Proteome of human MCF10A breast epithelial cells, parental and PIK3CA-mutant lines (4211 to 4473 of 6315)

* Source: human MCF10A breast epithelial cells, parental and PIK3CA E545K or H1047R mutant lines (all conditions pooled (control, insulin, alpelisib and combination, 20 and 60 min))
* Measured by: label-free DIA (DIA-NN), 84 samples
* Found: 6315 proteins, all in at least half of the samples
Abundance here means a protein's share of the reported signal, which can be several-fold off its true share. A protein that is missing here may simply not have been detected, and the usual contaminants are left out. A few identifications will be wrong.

* BSDC1 (BSD domain-containing protein 1) [16 ppm]
* SLC25A17 (Peroxisomal membrane protein PMP34) [16 ppm]
* ACTR10 (Actin-related protein 10) [16 ppm]
* ELMO3 (Engulfment and cell motility protein 3) [16 ppm]
* EED (Polycomb protein EED) [16 ppm]
* UBAP2 (Ubiquitin-associated protein 2) [16 ppm]
* SLC6A8 (Sodium- and chloride-dependent creatine transporter 1) [16 ppm]
* MICU2 (Calcium uptake protein 2, mitochondrial) [16 ppm]
* VBP1 (Prefoldin subunit 3) [16 ppm]
* ARFGEF2 (Brefeldin A-inhibited guanine nucleotide-exchange protein 2) [16 ppm]
* INTS9 (Integrator complex subunit 9) [16 ppm]
* GDAP1 (Ganglioside-induced differentiation-associated protein 1) [16 ppm]
* CLK4 (Dual specificity protein kinase CLK4) [16 ppm]
* ARHGDIB (Rho GDP-dissociation inhibitor 2) [16 ppm]
* NCK1 (SH2/SH3 adapter protein NCK1) [16 ppm]
* RNPC3 (RNA-binding region-containing protein 3) [16 ppm]
* EXOC3 (Exocyst complex component 3) [16 ppm]
* TANC1 (Protein TANC1) [16 ppm]
* PYCARD (Apoptosis-associated speck-like protein containing a CARD) [16 ppm]
* ELL (RNA polymerase II elongation factor ELL) [16 ppm]
* TBC1D5 (TBC1 domain family member 5) [16 ppm]
* TRMT5 (tRNA (guanine(37)-N(1))-methyltransferase) [16 ppm]
* FBXO2 (F-box only protein 2) [15 ppm]
* USP3 (Ubiquitin carboxyl-terminal hydrolase 3) [15 ppm]
* METTL17 (Ribosome assembly protein METTL17, mitochondrial) [15 ppm]
* MAB21L4 (Protein mab-21-like 4) [15 ppm, seen in 70 of 84]
* DDX20 (Probable ATP-dependent RNA helicase DDX20) [15 ppm]
* NFRKB (Nuclear factor related to kappa-B-binding protein) [15 ppm]
* COMMD8 (COMM domain-containing protein 8) [15 ppm]
* TMEM115 (Transmembrane protein 115) [15 ppm]
* CBX4 (E3 SUMO-protein ligase CBX4) [15 ppm]
* OVCA2 (Esterase OVCA2) [15 ppm]
* GID8 (Glucose-induced degradation protein 8 homolog) [15 ppm]
* EPB41L4B (Band 4.1-like protein 4B) [15 ppm]
* DOCK9 (Dedicator of cytokinesis protein 9) [15 ppm]
* RNF185 (E3 ubiquitin-protein ligase RNF185) [15 ppm]
* VAC14 (Protein VAC14 homolog) [15 ppm]
* LRP10 (Low-density lipoprotein receptor-related protein 10) [15 ppm]
* EDEM3 (ER degradation-enhancing alpha-mannosidase-like protein 3) [15 ppm]
* PXN (Paxillin) [15 ppm]
* RBM47 (RNA-binding protein 47) [15 ppm]
* ANGEL2 (Protein angel homolog 2) [15 ppm]
* LUC7L (Putative RNA-binding protein Luc7-like 1) [15 ppm]
* SSBP4 (Single-stranded DNA-binding protein 4) [15 ppm]
* SIRT2 (NAD-dependent protein deacetylase sirtuin-2) [15 ppm]
* TPD52L1 (Tumor protein D53) [15 ppm]
* RIPK1 (Receptor-interacting serine/threonine-protein kinase 1) [15 ppm]
* CDKN1A (Cyclin-dependent kinase inhibitor 1) [15 ppm]
* ALDH3B1 (Aldehyde dehydrogenase family 3 member B1) [15 ppm]
* RBM45 (RNA-binding protein 45) [15 ppm]
* ZNF592 (Zinc finger protein 592) [15 ppm]
* AAMP (Angio-associated migratory cell protein) [15 ppm]
* DCAF6 (DDB1- and CUL4-associated factor 6) [15 ppm]
* RFX1 (MHC class II regulatory factor RFX1) [15 ppm]
* RCE1 (CAAX prenyl protease 2) [15 ppm]
* ZNF787 (Zinc finger protein 787) [15 ppm]
* IFNGR1 (Interferon gamma receptor 1) [15 ppm]
* BTRC (F-box/WD repeat-containing protein 1A) [15 ppm]
* NAB1 (NGFI-A-binding protein 1) [15 ppm]
* GCLM (Glutamate--cysteine ligase regulatory subunit) [15 ppm]
* MAN1B1 (Endoplasmic reticulum mannosyl-oligosaccharide 1,2-alpha-mannosidase) [15 ppm]
* COMMD2 (COMM domain-containing protein 2) [15 ppm]
* UBXN6 (UBX domain-containing protein 6) [15 ppm]
* PRKD2 (Serine/threonine-protein kinase D2) [15 ppm]
* C8orf33 (UPF0488 protein C8orf33) [15 ppm]
* LIMK2 (LIM domain kinase 2) [15 ppm]
* LENG8 (Leukocyte receptor cluster member 8) [15 ppm]
* IDUA (Alpha-L-iduronidase) [15 ppm]
* FLVCR1 (Choline/ethanolamine transporter FLVCR1) [15 ppm]
* SLC35C1 (GDP-fucose transporter 1) [15 ppm]
* SIRT5 (NAD-dependent protein deacylase sirtuin-5, mitochondrial) [15 ppm]
* UHRF1 (E3 ubiquitin-protein ligase UHRF1) [15 ppm]
* LENG9 (Leukocyte receptor cluster member 9) [15 ppm, seen in 67 of 84]
* DUS2 (tRNA-dihydrouridine(20) synthase [NAD(P)+]-like) [15 ppm]
* NBEAL2 (Neurobeachin-like protein 2) [15 ppm]
* UNC13B (Protein unc-13 homolog B) [15 ppm]
* NAV2 (Neuron navigator 2) [15 ppm]
* POMT1 (Protein O-mannosyl-transferase 1) [15 ppm]
* ENOPH1 (Enolase-phosphatase E1) [15 ppm]
* SLC1A3 (Excitatory amino acid transporter 1) [15 ppm]
* USP15 (Ubiquitin carboxyl-terminal hydrolase 15) [15 ppm]
* ATAD2 (ATPase family AAA domain-containing protein 2) [15 ppm]
* FERMT2 (Fermitin family homolog 2) [15 ppm]
* C11orf68 (UPF0696 protein C11orf68) [15 ppm, seen in 82 of 84]
* ALOX15B (Polyunsaturated fatty acid lipoxygenase ALOX15B) [15 ppm]
* PPFIBP2 (Liprin-beta-2) [15 ppm]
* IGF1R (Insulin-like growth factor 1 receptor) [15 ppm]
* ATG3 (Ubiquitin-like-conjugating enzyme ATG3) [15 ppm]
* RPP40 (Ribonuclease P protein subunit p40) [15 ppm]
* MIGA1 (Mitoguardin 1) [15 ppm, seen in 82 of 84]
* DCTN4 (Dynactin subunit 4) [15 ppm]
* WDR20 (WD repeat-containing protein 20) [15 ppm]
* TMEM177 (Transmembrane protein 177) [15 ppm]
* SRA1 (Steroid receptor RNA activator 1) [15 ppm, seen in 81 of 84]
* USF2 (Upstream stimulatory factor 2) [15 ppm]
* FAP (Prolyl endopeptidase FAP) [15 ppm]
* RHOF (Rho-related GTP-binding protein RhoF) [15 ppm]
* FBXL20 (F-box/LRR-repeat protein 20) [15 ppm]
* HMOX1 (Heme oxygenase 1) [15 ppm]
* NCAPH (Condensin complex subunit 2) [15 ppm]
* SPTLC3 (Serine palmitoyltransferase 3) [15 ppm]
* PHAX (Phosphorylated adapter RNA export protein) [15 ppm]
* MARK3 (MAP/microtubule affinity-regulating kinase 3) [15 ppm]
* ADCY6 (Adenylate cyclase type 6) [15 ppm]
* TMEM128 (Transmembrane protein 128) [15 ppm]
* ORC5 (Origin recognition complex subunit 5) [15 ppm]
* GALK2 (N-acetylgalactosamine kinase) [15 ppm, seen in 80 of 84]
* MTFMT (Methionyl-tRNA formyltransferase, mitochondrial) [15 ppm]
* SMAP2 (Stromal membrane-associated protein 2) [15 ppm]
* CHST14 (Carbohydrate sulfotransferase 14) [15 ppm]
* GOLGA1 (Golgin subfamily A member 1) [15 ppm]
* DCBLD1 (Discoidin, CUB and LCCL domain-containing protein 1) [15 ppm]
* HMCES (Abasic site processing protein HMCES) [15 ppm]
* HSF1 (Heat shock factor protein 1) [15 ppm]
* PRKCI (Protein kinase C iota type) [15 ppm]
* PIR (Pirin) [15 ppm]
* CLMP (CXADR-like membrane protein) [14 ppm]
* ABHD6 (Monoacylglycerol lipase ABHD6) [14 ppm]
* DAB2IP (Disabled homolog 2-interacting protein) [14 ppm]
* MNAT1 (CDK-activating kinase assembly factor MAT1) [14 ppm]
* TRMU (Mitochondrial tRNA-specific 2-thiouridylase 1) [14 ppm]
* ATXN2 (Ataxin-2) [14 ppm]
* INIP (SOSS complex subunit C) [14 ppm]
* ITM2B (Integral membrane protein 2B) [14 ppm]
* FOXK2 (Forkhead box protein K2) [14 ppm, seen in 83 of 84]
* PLPP6 (Polyisoprenoid diphosphate/phosphate phosphohydrolase PLPP6) [14 ppm]
* ITFG1 (T-cell immunomodulatory protein) [14 ppm]
* KANK2 (KN motif and ankyrin repeat domain-containing protein 2) [14 ppm]
* AHDC1 (Transcription factor Gibbin) [14 ppm]
* MCC (Colorectal mutant cancer protein) [14 ppm]
* RAP2A (Ras-related protein Rap-2a) [14 ppm]
* MKRN2 (E3 ubiquitin-protein ligase makorin-2) [14 ppm]
* CUSTOS (Protein CUSTOS) [14 ppm]
* GTPBP8 (GTP-binding protein 8) [14 ppm]
* ZNF579 (Zinc finger protein 579) [14 ppm]
* KANK1 (KN motif and ankyrin repeat domain-containing protein 1) [14 ppm]
* TGOLN2 (Trans-Golgi network integral membrane protein 2) [14 ppm]
* TRIP10 (Cdc42-interacting protein 4) [14 ppm]
* EPHA4 (Ephrin type-A receptor 4) [14 ppm]
* CNOT11 (CCR4-NOT transcription complex subunit 11) [14 ppm]
* MMS19 (MMS19 nucleotide excision repair protein homolog) [14 ppm]
* ATP6V1D (V-type proton ATPase subunit D) [14 ppm]
* PPP1R16A (Protein phosphatase 1 regulatory subunit 16A) [14 ppm]
* LGMN (Legumain) [14 ppm]
* LRRC40 (Leucine-rich repeat-containing protein 40) [14 ppm]
* WDR44 (WD repeat-containing protein 44) [14 ppm]
* UAP1 (UDP-N-acetylhexosamine pyrophosphorylase) [14 ppm]
* TTC13 (Tetratricopeptide repeat protein 13) [14 ppm]
* DMAC2 (Distal membrane-arm assembly complex protein 2) [14 ppm]
* CSNK1E (Casein kinase I isoform epsilon) [14 ppm]
* USP24 (Ubiquitin carboxyl-terminal hydrolase 24) [14 ppm]
* SGF29 (SAGA-associated factor 29) [14 ppm]
* UTP23 (rRNA-processing protein UTP23 homolog) [14 ppm]
* TUBGCP3 (Gamma-tubulin complex component 3) [14 ppm]
* C5orf24 (UPF0461 protein C5orf24) [14 ppm]
* KPNA2 (Importin subunit alpha-1) [14 ppm]
* SELENBP1 (Methanethiol oxidase) [14 ppm, seen in 83 of 84]
* RTN1 (Reticulon-1) [14 ppm]
* KIDINS220 (Kinase D-interacting substrate of 220 kDa) [14 ppm]
* TLE1 (Transducin-like enhancer protein 1) [14 ppm]
* RSBN1 (Lysine-specific demethylase 9) [14 ppm]
* SETD3 (Actin-histidine N-methyltransferase) [14 ppm]
* GEMIN4 (Gem-associated protein 4) [14 ppm]
* NR2F2 (COUP transcription factor 2) [14 ppm]
* TMEM50A (Transmembrane protein 50A) [14 ppm]
* SHTN1 (Shootin-1) [14 ppm]
* IL17RA (Interleukin-17 receptor A) [14 ppm]
* AACS (Acetoacetyl-CoA synthetase) [14 ppm]
* WDR89 (WD repeat-containing protein 89) [14 ppm]
* LEPROT (Leptin receptor gene-related protein) [14 ppm]
* IGSF3 (Immunoglobulin superfamily member 3) [14 ppm]
* ABCC2 (ATP-binding cassette sub-family C member 2) [14 ppm, seen in 82 of 84]
* NCOA3 (Nuclear receptor coactivator 3) [14 ppm]
* AP1S3 (AP-1 complex subunit sigma-3) [14 ppm]
* PLD1 (Phospholipase D1) [14 ppm]
* GSDME (Gasdermin-E) [14 ppm]
* DUSP14 (Dual specificity protein phosphatase 14) [14 ppm]
* CASP8 (Caspase-8) [14 ppm, seen in 80 of 84]
* GDE1 (Glycerophosphodiester phosphodiesterase 1) [14 ppm]
* ZBTB2 (Zinc finger and BTB domain-containing protein 2) [14 ppm, seen in 69 of 84]
* DCTD (Deoxycytidylate deaminase) [14 ppm]
* FNTA (Protein farnesyltransferase/geranylgeranyltransferase type-1 subunit alpha) [14 ppm]
* FKBP15 (FK506-binding protein 15) [14 ppm]
* ALS2CL (ALS2 C-terminal-like protein) [14 ppm]
* MTMR9 (Myotubularin-related protein 9) [14 ppm]
* MED10 (Mediator of RNA polymerase II transcription subunit 10) [14 ppm]
* YEATS4 (YEATS domain-containing protein 4) [14 ppm]
* UBQLN2 (Ubiquilin-2) [14 ppm]
* FAM3A (Protein FAM3A) [14 ppm, seen in 79 of 84]
* CNOT6 (CCR4-NOT transcription complex subunit 6) [14 ppm]
* SAP130 (Histone deacetylase complex subunit SAP130) [14 ppm]
* POLD3 (DNA polymerase delta subunit 3) [14 ppm]
* TAF6L (TAF6-like RNA polymerase II p300/CBP-associated factor-associated factor 65 kDa subunit 6L) [14 ppm]
* ZBTB7A (Zinc finger and BTB domain-containing protein 7A) [14 ppm]
* DOCK6 (Dedicator of cytokinesis protein 6) [14 ppm]
* ARHGEF16 (Rho guanine nucleotide exchange factor 16) [14 ppm]
* PRKCA (Protein kinase C alpha type) [14 ppm]
* UHRF2 (E3 ubiquitin-protein ligase UHRF2) [14 ppm]
* CDR2L (Cerebellar degeneration-related protein 2-like) [14 ppm]
* SFT2D3 (Vesicle transport protein SFT2C) [14 ppm]
* SIPA1L3 (Signal-induced proliferation-associated 1-like protein 3) [14 ppm]
* GMPR2 (GMP reductase 2) [14 ppm]
* NT5C (5'(3')-deoxyribonucleotidase, cytosolic type) [14 ppm]
* JMJD6 (Bifunctional arginine demethylase and lysyl-hydroxylase JMJD6) [14 ppm]
* EDC3 (Enhancer of mRNA-decapping protein 3) [14 ppm]
* ACTR8 (Actin-related protein 8) [14 ppm]
* ACY1 (Aminoacylase-1) [14 ppm]
* TSPYL1 (Testis-specific Y-encoded-like protein 1) [14 ppm]
* ZMIZ1 (Zinc finger MIZ domain-containing protein 1) [14 ppm]
* GAN (Gigaxonin) [14 ppm]
* FBXO22 (F-box only protein 22) [13 ppm]
* OGA (Protein O-GlcNAcase) [13 ppm]
* PANK4 (4'-phosphopantetheine phosphatase) [13 ppm]
* MYORG (Myogenesis-regulating glycosidase) [13 ppm]
* TFCP2L1 (Transcription factor CP2-like protein 1) [13 ppm]
* STARD10 (START domain-containing protein 10) [13 ppm, seen in 83 of 84]
* SNX17 (Sorting nexin-17) [13 ppm]
* YTHDC2 (3'-5' RNA helicase YTHDC2) [13 ppm]
* POMGNT2 (Protein O-linked-mannose beta-1,4-N-acetylglucosaminyltransferase 2) [13 ppm]
* TM7SF2 (Delta(14)-sterol reductase TM7SF2) [13 ppm]
* PPFIA1 (Liprin-alpha-1) [13 ppm]
* UBE2J1 (Ubiquitin-conjugating enzyme E2 J1) [13 ppm]
* FAH (Fumarylacetoacetase) [13 ppm]
* FLNC (Filamin-C) [13 ppm, seen in 77 of 84]
* TAOK3 (Serine/threonine-protein kinase TAO3) [13 ppm]
* GALNT6 (Polypeptide N-acetylgalactosaminyltransferase 6) [13 ppm]
* FNDC3B (Fibronectin type III domain-containing protein 3B) [13 ppm]
* CRB3 (Protein crumbs homolog 3) [13 ppm]
* SCYL3 (Protein-associating with the carboxyl-terminal domain of ezrin) [13 ppm]
* SP1 (Transcription factor Sp1) [13 ppm]
* GHDC (GH3 domain-containing protein) [13 ppm]
* NFIX (Nuclear factor 1 X-type) [13 ppm]
* QRICH1 (Transcriptional regulator QRICH1) [13 ppm]
* COBL (Protein cordon-bleu) [13 ppm]
* PRPF39 (Pre-mRNA-processing factor 39) [13 ppm]
* APTX (Aprataxin) [13 ppm]
* ANAPC4 (Anaphase-promoting complex subunit 4) [13 ppm]
* CASP3 (Caspase-3) [13 ppm]
* KHDC4 (KH homology domain-containing protein 4) [13 ppm]
* BRPF1 (Peregrin) [13 ppm]
* GMPPA (Mannose-1-phosphate guanylyltransferase regulatory subunit alpha) [13 ppm]
* CTDNEP1 (CTD nuclear envelope phosphatase 1) [13 ppm]
* CDKN1C (Cyclin-dependent kinase inhibitor 1C) [13 ppm, seen in 74 of 84]
* PARD6G (Partitioning defective 6 homolog gamma) [13 ppm]
* EIF4ENIF1 (Eukaryotic translation initiation factor 4E transporter) [13 ppm]
* GEMIN6 (Gem-associated protein 6) [13 ppm]
* UBL4A (Ubiquitin-like protein 4A) [13 ppm]
* YEATS2 (YEATS domain-containing protein 2) [13 ppm]
* SMC6 (Structural maintenance of chromosomes protein 6) [13 ppm]
* TASOR2 (Protein TASOR 2) [13 ppm]
* ZNF609 (Zinc finger protein 609) [13 ppm]
* RABGGTB (Geranylgeranyl transferase type-2 subunit beta) [13 ppm]
* CAMSAP2 (Calmodulin-regulated spectrin-associated protein 2) [13 ppm]
* COX18 (Cytochrome c oxidase assembly protein COX18, mitochondrial) [13 ppm]
* DTWD1 (tRNA-uridine aminocarboxypropyltransferase 1) [13 ppm]
* BTN2A1 (Butyrophilin subfamily 2 member A1) [13 ppm]
* TMEM263 (Transmembrane protein 263) [13 ppm]
* CDK5RAP2 (CDK5 regulatory subunit-associated protein 2) [13 ppm]
* TAF6 (Transcription initiation factor TFIID subunit 6) [13 ppm]
* RXRA (Retinoic acid receptor RXR-alpha) [13 ppm]
* FBXO38 (F-box only protein 38) [13 ppm]
* JADE2 (E3 ubiquitin-protein ligase Jade-2) [13 ppm]
* PPP2R1B (Serine/threonine-protein phosphatase 2A 65 kDa regulatory subunit A beta isoform) [13 ppm]